## KIF-binding protein (CELE_F33C8.4) in Caenorhabditis elegans [Q17680]

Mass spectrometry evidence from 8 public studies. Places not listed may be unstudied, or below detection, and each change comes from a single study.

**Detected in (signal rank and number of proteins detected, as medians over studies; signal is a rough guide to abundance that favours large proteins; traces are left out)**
  dauer larva [#1600 of 3100 (1 study)]
  young adult [#2600 of 5200 (2 studies, 2400 to 2700)]
  whole animal [#3100 of 6000 (1 study)]
  whole organism [#2900 of 5300 (1 study)]
  whole body [#3100 of 5200 (2 studies, 3000 to 3300)]

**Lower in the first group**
  200 µg/mL silica nanoparticles vs water mock control, in whole 4-day-old adult Caenorhabditis elegans EG1285 unc-47p::GFP GABAergic reporter worms: 1.7× (n=6)